# Plasmodium falciparum PF3D7_1021600 – Deoxyribose-phosphate aldolase, putative

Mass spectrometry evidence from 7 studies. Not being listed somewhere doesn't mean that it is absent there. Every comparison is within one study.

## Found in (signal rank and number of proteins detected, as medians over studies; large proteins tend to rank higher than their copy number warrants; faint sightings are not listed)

stage V gametocytes  no. 26 of 2300 (1 study)
cultured cells  no. 430 of 3800 (2 studies, 140 to 720)
asexual blood stage (Plasmodium falciparum with Homo sapiens)  no. 680 of 5900 (1 study)
gametocytes  no. 800 of 4300 (1 study)
cultured cells (Plasmodium falciparum with Homo sapiens)  no. 1100 of 2500 (1 study)

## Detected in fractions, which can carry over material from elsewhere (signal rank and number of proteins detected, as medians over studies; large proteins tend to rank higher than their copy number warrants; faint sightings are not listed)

gametocytes, 45-60% sucrose fraction  no. 160 of 1700 (1 study)
gametocytes, 25-35% sucrose fraction  no. 190 of 1600 (1 study)
gametocytes, 35-45% sucrose fraction  no. 220 of 1700 (1 study)

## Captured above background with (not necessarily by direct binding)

anti-FLAG pull-downs from stage V gametocytes of Plasmodium falciparum NF54/iGP2 | Pfs230-FLAG pull-down vs wild-type (untagged) pull-down | 2.1× (n=3)